## TMEM267 (Transmembrane protein 267) in Homo sapiens [Q0VDI3]

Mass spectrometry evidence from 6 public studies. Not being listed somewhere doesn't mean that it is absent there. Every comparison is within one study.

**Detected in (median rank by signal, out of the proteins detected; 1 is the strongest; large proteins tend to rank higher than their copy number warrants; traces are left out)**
* OVCAR-3 cells [rank 4300 of 7300 (1 study)]
* articular chondrocytes [rank 4900 of 7200 (1 study)]

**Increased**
* day 17 of differentiation vs day 0 [human induced pluripotent stem cells differentiated into keratinocytes in culture]: quantified only in Day 17 (n=5)
* compound T (48 h) vs DMSO [human LNCaP cells]: 3.4× (n=3)
* compound T (48 h) vs DMSO [human NCI-H660 cells]: 1.5× (n=3)
* 10 µM TBBPA vs DMSO (8 days) [in vitro differentiated human SGBS adipocytes]: 1.5× (n=4)
* 10 µM TCBPA vs DMSO (8 days) [in vitro differentiated human SGBS adipocytes]: 2.1× (n=4)

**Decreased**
* iPSC 201B7 vs parental dermal fibroblasts [human induced pluripotent stem cells 201B7 vs human dermal fibroblasts HDF1388 in culture]: quantified only in Fibroblasts (n=3)